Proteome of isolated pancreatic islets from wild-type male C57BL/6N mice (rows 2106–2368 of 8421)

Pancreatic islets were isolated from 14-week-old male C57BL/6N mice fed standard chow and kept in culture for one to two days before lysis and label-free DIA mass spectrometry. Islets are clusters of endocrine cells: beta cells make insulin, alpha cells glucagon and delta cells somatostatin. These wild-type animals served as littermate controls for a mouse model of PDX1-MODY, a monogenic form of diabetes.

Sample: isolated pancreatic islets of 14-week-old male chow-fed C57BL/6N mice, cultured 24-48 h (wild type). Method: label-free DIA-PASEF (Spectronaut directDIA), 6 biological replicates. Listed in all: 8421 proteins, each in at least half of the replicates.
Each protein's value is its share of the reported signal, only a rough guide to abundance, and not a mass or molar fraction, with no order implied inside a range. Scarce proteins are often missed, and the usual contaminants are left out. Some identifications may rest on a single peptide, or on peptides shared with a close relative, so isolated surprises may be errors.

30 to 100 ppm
- Abcb6
- Abcf3
- Abhd10
- Acaca
- Acat2
- Add1
- Agtrap
- Akap13
- Amdhd2
- Ank3
- Ankfy1
- Arhgef1
- Arhgef12
- Armc1
- Arpc1b
- Asap2
- Asph
- Atp2b4
- Bax
- Bdh1
- Bet1l
- Bmp1
- Bsn
- Capn1
- Cbr4
- Cbx3
- Ccdc51
- Ccdc92
- Ccdc93
- Cd44
- Cdcp1
- Cdkn2aip
- Cela2a
- Cfap36
- Chmp2a
- Cldn7
- Clns1a
- Cnih4
- Cnn3
- Comtd1
- Cpb2
- Cpsf1
- Crip2
- Csad
- Cstf2
- Cstf3
- Ctbp1
- Dag1
- Dctn5
- Ddx21
- Dennd10
- Dnph1
- Dock7
- Dpy30
- Drg2
- Echdc3
- Edc4
- Efhd2
- Eif2b2
- Emc6
- Enpp4
- Ephx1
- Exoc6b
- Exoc7
- F5
- Fam114a2
- Fam241b
- Fam3c
- Fam98a
- Fbxo22
- Fhit
- Flii
- Fnta
- G3bp2
- Gak
- Gcat
- Gcc2
- Gch1
- Gde1
- Gdpd1
- Ggct
- Gm2a
- Gorasp1
- Got1l1
- Gpatch4
- Gpd1l
- Gphn
- Gsk3b
- Gstm3
- Gsto1
- Hdhd5
- Hfm1
- Hgs
- Hs1bp3
- Hsdl1
- Ide
- Ids
- Ift122
- Ift56
- Ift57
- Igfbp7
- Il1r1
- Ist1
- Kdm1a
- Ldlr
- Lman2l
- Ltf
- Lyrm4
- Macrod1
- Maip1
- Mal2
- Map7
- Map7d1
- Mapk1
- Mdp1
- Me2
- Med24
- Mlycd
- Morf4l2
- Mri1
- Mrpl58
- Mt-Cyb
- Mtch1
- Myh11
- Myo18a
- Naa50
- Ncam1
- Ncoa5
- Ndrg3
- Ndufa1
- Ndufab1
- Ndufaf2
- Ndufs7
- Nelfb
- Niban1
- Nlrx1
- Nmral1
- Nol3
- Nolc1
- Nqo1
- Nt5dc3
- Nubpl
- Nudt3
- Nup98
- Nxf1
- Osgep
- Oxsm
- Pcyox1l
- Pdlim5
- Peg3
- Pex14
- Phf5a
- Pin1
- Pla2g2f
- Plcb3
- Plch1
- Pnn
- Pofut2
- Polr2c
- Ppcs
- Ppp1r12a
- Ppp1r2
- Ppp1r37
- Ppp1r8
- Ppp6c
- Ppp6r3
- Prmt5
- Pros1
- Prps2
- Prrc2c
- Prune1
- Psenen
- Psmb7
- Psph
- Purb
- Pygb
- Q91V76 (Ester hydrolase C11orf54 homolog)
- Rab11b
- Rab35
- Rab4b
- Rabac1
- Rac2
- Rae1
- Rars2
- Rbm22
- Rbm25
- Rdh11
- Rexo2
- Rhpn2
- Rnf14
- Rnf25
- RO60
- Rogdi
- Rp2
- Rxra
- S100a13
- Safb2
- Scel
- Sephs2
- Septin5
- Sh3kbp1
- Slc25a24
- Smap1
- Smarcb1
- Smarcd2
- Smchd1
- Smcr8
- Smim7
- Snap23
- Snrpb2
- Snrpe
- Snw1
- Spag9
- Src
- Srpk2
- Srpra
- Srsf9
- Stat1
- Stk39
- Stub1
- Stxbp3
- Supt5h
- Tes
- Tfrc
- Thoc1
- Tigar
- Timm10b
- Timm22
- Timm23
- Tmem14c
- Tmem168
- Tprkb
- Trabd
- Trim25
- Trim56
- Tsg101
- Tssc4
- Ttc38
- Tubb2b
- Txlna
- Txn2
- U2surp
- Uaca
- Ubac2
- Ube2v1
- Ubl3
- Ubxn1
- Ugdh
- Uprt
- Uqcrh
- Use1
- Usp47
- Vamp3
- Vasp
- Vps33b
- Vps35l
- Vps4a
- Wdr77
- Xab2
- Yipf5
- Zfr
- Znf326
- Znf598